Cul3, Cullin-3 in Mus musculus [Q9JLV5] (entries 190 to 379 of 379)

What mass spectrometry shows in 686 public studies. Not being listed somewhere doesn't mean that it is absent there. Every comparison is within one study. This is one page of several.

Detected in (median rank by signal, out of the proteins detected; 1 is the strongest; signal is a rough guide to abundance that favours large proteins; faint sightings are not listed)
  sublingual gland  no. 1500 of 3900 (1 study)
  ileum  no. 1500 of 3800 (2 studies, 1100 to 2000)
  colon epithelium (Mus musculus with Citrobacter rodentium)  no. 2000 of 6300 (1 study)
  thoracic aorta  no. 2200 of 7900 (1 study)
  microglia  no. 1900 of 6000 (9 studies, middle half 1700 to 3000)
  neuroblastoma tumor  no. 2300 of 8200 (2 studies, 2100 to 2500)
  fibroblasts  no. 1700 of 4800 (1 study)
  kidney glomerulus  no. 2400 of 8800 (1 study)
  distal colon  no. 1900 of 6000 (1 study)
  reprogrammed hepatocytes  no. 1600 of 3800 (1 study)
  cardiomyocytes  no. 1900 of 5800 (2 studies, 1100 to 2700)
  Pfa1 embryonic fibroblasts  no. 1300 of 2800 (1 study)
  Ba/F3 cells  no. 1800 of 4900 (3 studies, 1200 to 1900)
  pancreatic cancer cells  no. 2100 of 7100 (1 study)
  embryonic cerebral cortex  no. 2000 of 6200 (2 studies, 1900 to 2100)
  pancreatic epithelial cells  no. 1900 of 5400 (1 study)
  proximal colon  no. 2000 of 5900 (1 study)
  skeletal muscle fibers  no. 1100 of 1800 (1 study)
  lung adenocarcinoma cells  no. 1900 of 5500 (1 study)
  MII oocytes  no. 1900 of 5200 (3 studies, 990 to 2000)
  hematopoietic progenitor cells  no. 2100 of 6600 (1 study)
  preMegE bone marrow progenitors  no. 1700 of 4200 (1 study)
  1-cell embryo  no. 1300 of 2500 (1 study)
  late 1-cell embryo  no. 1900 of 5200 (2 studies, 1900 to 2000)
  gastric epithelial cells  no. 1800 of 4400 (1 study)
  BV-2 cells  no. 2100 of 6200 (3 studies, 2000 to 2100)
  tail tendon  no. 1300 of 2300 (1 study)
  heart  no. 1800 of 4300 (24 studies, middle half 1300 to 2300)
  brain endothelial cells  no. 1800 of 4300 (5 studies, 1600 to 2100)
  small cell lung cancer cells  no. 2000 of 5700 (1 study)
  pancreatic cancer organoids  no. 1900 of 5100 (1 study)
  flexor digitorum brevis muscle  no. 1100 of 1700 (1 study)
  Pfa1 cells  no. 1700 of 4100 (1 study)
  peritoneal macrophages  no. 2300 of 6800 (1 study)
  stomach  no. 2400 of 7700 (3 studies, 1300 to 2500)
  ovary  no. 2300 of 6900 (2 studies, 1800 to 2800)
  bone marrow monocytes  no. 1800 of 4100 (1 study)
  muscle-tendon junction  no. 1600 of 3400 (1 study)
  lymph node fibroblastic reticular cells  no. 1400 of 2800 (1 study)
  mIMCD-3 cells  no. 2000 of 5100 (2 studies, 1500 to 2400)
  kidney medullary cells  no. 1800 of 4200 (1 study)
  adipose tissue  no. 2300 of 6500 (1 study)
  cortical thymic epithelial cells  no. 1500 of 2900 (1 study)
  liver  no. 2000 of 5200 (64 studies, middle half 1500 to 2600)
  colon (Mus musculus with Citrobacter rodentium)  no. 1900 of 4700 (1 study)
  bone marrow-derived macrophages  no. 2200 of 6100 (9 studies, middle half 1200 to 2500)
  CT26 cells  no. 1300 of 2100 (1 study)
  alveolar macrophages  no. 1800 of 4000 (1 study)
  hepatoma cells  no. 2600 of 8600 (1 study)
  marginal zone B cells  no. 2000 of 4900 (1 study)
  splenic marginal zone B cells  no. 2000 of 4900 (1 study)
  BMA3.1A7 cells  no. 2200 of 5500 (1 study)
  tendon  no. 1600 of 3000 (2 studies, 1400 to 1700)
  lung tumor-derived cells  no. 1300 of 2000 (1 study)
  triceps brachii muscle  no. 1300 of 2000 (1 study)
  cultured microglia  no. 2500 of 7000 (1 study)
  astrocytes  no. 2500 of 6800 (2 studies, 2100 to 2800)
  cecum  no. 1900 of 4200 (1 study)
  colon  no. 2000 of 4400 (8 studies, middle half 1600 to 2500)
  J774A.1 cells  no. 2300 of 5900 (1 study)
  saliva  no. 1600 of 2700 (1 study)
  3T3-L1 adipocytes  no. 1700 of 3000 (1 study)
  glomerulus  no. 2200 of 5100 (4 studies, 1400 to 4100)
  C2C12 myotubes  no. 1800 of 3700 (4 studies, 780 to 2300)
  blood myeloid cells  no. 2400 of 6000 (1 study)
  medial prefrontal cortex  no. 1500 of 2400 (1 study)
  tibialis anterior muscle  no. 1500 of 2500 (2 studies, 1300 to 1800)
  muscle stem cells  no. 2300 of 5900 (2 studies, 1800 to 2900)
  calvarial osteoblasts  no. 2100 of 4800 (1 study)
  activated T cells  no. 1500 of 2300 (1 study)
  spleen T cells  no. 1800 of 3300 (1 study)
  splenic red pulp macrophages  no. 2500 of 6400 (1 study)
  macrophages  no. 2400 of 5500 (2 studies, 2100 to 2600)
  RAW264.7 cells (Mus musculus with Streptococcus suis)  no. 1700 of 2800 (1 study)
  heart infarct border zone  no. 1700 of 2900 (1 study)
  gonadal white adipocytes  no. 2800 of 7600 (1 study)
  intestinal organoids  no. 2400 of 5300 (2 studies, 1900 to 2800)
  granulosa cells  no. 1800 of 3200 (1 study)
  Paneth cells  no. 2200 of 4600 (1 study)
  immortalized bone marrow-derived macrophages  no. 2300 of 5100 (3 studies, 1000 to 2500)
  Paneth cells (Mus musculus with Salmonella enterica)  no. 2200 of 4600 (1 study)
  fetal liver HSPCs  no. 2000 of 3800 (1 study)
  blood basophils  no. 2000 of 3700 (1 study)
  pancreatic ductal adenocarcinoma xenograft (Homo sapiens with Mus musculus)  no. 1700 of 2800 (1 study)
  GT1-7 cells  no. 2000 of 3700 (1 study)
  aorta  no. 2200 of 4400 (3 studies)
  subcutaneous white adipose tissue  no. 2500 of 6100 (3 studies, 1900 to 3000)
  Hoxb8-derived macrophages  no. 2400 of 5100 (2 studies, 2300 to 2400)
  skin  no. 1700 of 2700 (3 studies, 1600 to 2400)
  kidney tubules  no. 2600 of 6100 (2 studies, 2100 to 3100)
  jejunum  no. 2800 of 6700 (2 studies, 2400 to 3100)
  cortical GFP-negative cells  no. 2300 of 4700 (1 study)
  induced regulatory T cells  no. 2200 of 3800 (1 study)
  brown adipose tissue  no. 2400 of 4700 (7 studies, 1000 to 3200)
  osteoclasts  no. 2100 of 3400 (1 study)
  MIN6 cells  no. 2700 of 5600 (2 studies, 1300 to 4000)
  Y1 cells  no. 2100 of 3400 (1 study)
  forearm bone  no. 2900 of 6400 (1 study)
  femur  no. 2900 of 6200 (1 study)
  pelvis  no. 2900 of 6100 (1 study)
  intestine  no. 3300 of 7600 (3 studies, 1200 to 4800)
  calvaria  no. 2600 of 4600 (1 study)
  small intestine epithelium  no. 2800 of 4200 (2 studies, 2500 to 3200)
  intestinal epithelial cells  no. 3800 of 7300 (1 study)
  mast cells  no. 3900 of 6600 (1 study)

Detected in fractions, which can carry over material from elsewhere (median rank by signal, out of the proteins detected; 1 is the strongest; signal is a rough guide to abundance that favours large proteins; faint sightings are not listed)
  embryonic fibroblasts, chromatin gradient fraction 4  no. 170 of 1900 (1 study)
  gastrocnemius muscle, soluble fraction  no. 260 of 4300 (1 study)
  cerebral cortex, synaptoneurosomes  no. 490 of 8600 (1 study)
  retina outer nuclear layer, outer nuclear layer  no. 410 of 3200 (1 study)
  primary myoblasts, cytoplasm  no. 560 of 3800 (1 study)
  retina photoreceptor segments, photoreceptor segments  no. 530 of 3000 (1 study)
  T-cell blasts, exosomes  no. 550 of 3100 (1 study)
  brain, synaptic vesicles  no. 560 of 3100 (1 study)
  testis, 80S ribosomes  no. 380 of 1400 (1 study)
  hepatic stellate cells, cytosol  no. 570 of 3100 (1 study)
  SCLC cells, extracellular vesicles  no. 500 of 2300 (1 study)
  hippocampus, FACS-sorted mossy fiber synaptosomes  no. 540 of 2400 (1 study)
  embryonic stem cells, chromatin  no. 860 of 5700 (2 studies, 790 to 920)
  hepatic stellate cells, membranes  no. 780 of 3900 (1 study)
  hippocampus, cytosol  no. 1100 of 7800 (1 study)
  brain, membranes  no. 830 of 4300 (2 studies, 760 to 910)
  pancreas, soluble fraction  no. 810 of 4000 (1 study)
  bone marrow neutrophils, neutrophil extracellular traps  no. 960 of 4600 (1 study)
  dermal microvascular endothelial cells, extracellular vesicles  no. 820 of 3300 (1 study)
  striatum synaptosomes, synaptosomes  no. 720 of 2500 (1 study)
  cerebral cortex, cytosol  no. 1300 of 8200 (1 study)
  T-cell blasts, T-cell immunological synaptosomes  no. 840 of 3300 (1 study)
  stem cells, chromatin  no. 1000 of 4600 (1 study)
  cortical neuron neurites, neurites  no. 1000 of 4500 (1 study)
  cerebral cortex, synaptosomes  no. 1200 of 6400 (2 studies, 670 to 1700)
  C2C12 cells, cytoplasm  no. 1200 of 6900 (1 study)
  bone marrow neutrophils, neutrophil extracellular traps (Mus musculus with SFTS virus)  no. 980 of 4200 (1 study)
  hippocampus, synaptosomes  no. 1200 of 6400 (2 studies, 640 to 1800)
  small intestinal epithelial cells, cytosol  no. 1100 of 4900 (1 study)
  spinal cord, insoluble fraction  no. 950 of 3800 (1 study)
  brain endothelial cells, extracellular vesicles  no. 1100 of 4900 (1 study)
  bone marrow, cytoplasm  no. 1300 of 7300 (1 study)
  heart left ventricle, soluble fraction  no. 970 of 3800 (1 study)
  brain, synaptoneurosomes  no. 1000 of 4300 (1 study)
  striatum, synaptosomes  no. 1400 of 7800 (1 study)
  cancer-associated fibroblasts, culture medium  no. 970 of 3400 (1 study)
  heart, membranes  no. 1200 of 4900 (1 study)
  MH-S cells, extracellular vesicles  no. 1100 of 4300 (1 study)
  liver, post-nuclear supernatant  no. 1100 of 3800 (1 study)
  early differentiated embryonic stem cells, chromatin  no. 1100 of 4200 (1 study)
  bone marrow, membranes  no. 1900 of 8900 (1 study)
  brain microvessels, microvascular fragments  no. 2000 of 9100 (1 study)
  cortical neuron soma, soma  no. 1600 of 5800 (1 study)
  liver, cytoplasm  no. 1800 of 6600 (1 study)
  embryonic stem cells, nucleus  no. 1800 of 6700 (1 study)
  mesothelial cells, membranes  no. 1700 of 6000 (1 study)

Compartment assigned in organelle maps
  cytoplasm  liver
  cytosol  RAW264.7 cells

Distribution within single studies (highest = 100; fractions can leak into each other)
  8-cell embryo 100, morula 99, 4-cell embryo 96, blastocyst 75, down to 2-cell embryo 9
  brain 100, liver 47, kidney 46
  thymus 100, spleen 73, lung 10
  8-cell embryo 100, morula 94, 4-cell embryo 85, blastocyst 79, down to late 1-cell embryo 46
  brain 100, bone marrow 61, spleen 56, lung 55, down to heart 24
  fractions of 4T1 cells: 2800 g pellet 100, large extracellular vesicles 85, blebbisomes 50, small extracellular vesicles 45, down to motile vesicles 21

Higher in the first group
  brown adipose tissue of mice; 12 weeks high-fat diet vs chow diet, in wild type: 1.4× (n=4)
  neutrophils differentiated from mouse Hoxb8 cells for 4 days vs mouse Hoxb8 cell-derived progenitors, before differentiation; day 4 neutrophils vs day 0 progenitors, control cells: 1.6× (n=3)
  mouse oocytes and preimplantation embryos; late 2-cell embryo vs late 1-cell embryo: 1.5× (n=3)
  oocyte-like cells (mini-oocytes) induced in culture from mouse embryonic stem cells vs fully grown oocytes collected from ovaries of mice; 4F mini-oocytes (day 21) vs in vivo fully grown oocytes: 1.9× (n=3)
  oocyte-like cells (mini-oocytes) induced in culture from mouse embryonic stem cells vs fully grown oocytes collected from ovaries of mice; 8F mini-oocytes (day 21) vs in vivo fully grown oocytes: 1.6× (n=3)

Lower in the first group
  in vitro activated cytotoxic T lymphocytes from mouse, maintained in IL-2; Usp30 knockout vs wild type, IL-2 maintained: 1.8× (n=4)
  mouse embryonic fibroblasts and early iPSC colonies during reprogramming with Yamanaka factors; CYLD-deficient vs wild-type, day 3 of reprogramming: 1.6× (n=3)
  mouse embryonic fibroblasts and early iPSC colonies during reprogramming with Yamanaka factors; CYLD-deficient vs wild-type, day 4 of reprogramming: 1.7× (n=3)
  gastrocnemius muscle of adult male mice; COX10 knockout vs wild type: 1.7× (n=3)
  matrix vesicles isolated from extracellular matrix of MC3T3-E1 mouse osteoblast cultures; day 21 vs day 7 of osteogenic differentiation: 1.6× (n=3)
  mouse NIH-3T3 fibroblasts; valinomycin vs vehicle: 2.1× (n=3)
  mouse NIH-3T3 fibroblasts; valinomycin with oleic acid vs valinomycin alone: quantified only in Valinomycin (n=3)
  oocytes isolated from mouse ovaries; postnatal day 15 vs day 10: 1.7× (n=6)
  superior mesenteric artery of 14-week-old mice; smooth muscle-specific LRP1 knockout vs wild type: 1.7× (n=4)
  testis of 11-month-old male mice; human aromatase overexpression (AROM+) vs wild type: 1.7× (n=3)
  testes of adult mice; Mov10l1 conditional knockout vs littermate control: 1.5× (n=5)

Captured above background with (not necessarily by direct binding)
  anti-HA lysosome immunoprecipitates from mouse Neuro-2a neuroblastoma cells; TMEM192-3xHA anti-HA LysoIP vs untagged background, cells without human APOE: 7.1× (n=3)

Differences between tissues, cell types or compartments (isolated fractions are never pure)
  extracellular vesicles from mouse 4T1 breast cancer cells; MoVes vs small EVs: 1.7× lower (n=3)
  extracellular vesicles from mouse 4T1 breast cancer cells; MoVes vs large EVs: 4.4× lower (n=3)
  Mus musculus; brain capillary fraction vs whole brain lysate: 2× lower (n=4)
  Mus musculus; isolated brain endothelial cells vs full brain tissue: 2.2× lower (n=4)
  Mus musculus; kidney vs brain: 2.2× lower (n=2)
  Mus musculus; kidney vs brain: 1.6× lower (n=2)
  Mus musculus; liver vs brain: 2.1× lower (n=2)
  Mus musculus; liver vs brain: 1.5× lower (n=2)
  mouse neural stem cells; nucleus vs cytosol: 1.7× lower (n=4)
  Mus musculus T-cell blasts; exosomes vs parental cell lysate: 5.1× higher (n=3)
  Mus musculus T-cell blasts; TIS vs parental cell lysate: 2.6× higher (n=3)
  Mus musculus T-cell blasts; exosomes vs parental cell lysate: 2× higher (n=3)

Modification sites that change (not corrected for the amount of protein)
  S445 phosphorylation (Q9JLV5): hippocampus of adult male C57BL/6N mice; pilocarpine-induced status epilepticus vs mock treatment, both 24 h after, diazepam given to both: 1.9× higher (n=4)
  S447 phosphorylation (Q9JLV5): hippocampus of adult male C57BL/6N mice; pilocarpine-induced status epilepticus vs mock treatment, both 24 h after, diazepam given to both: 1.4× higher (n=4)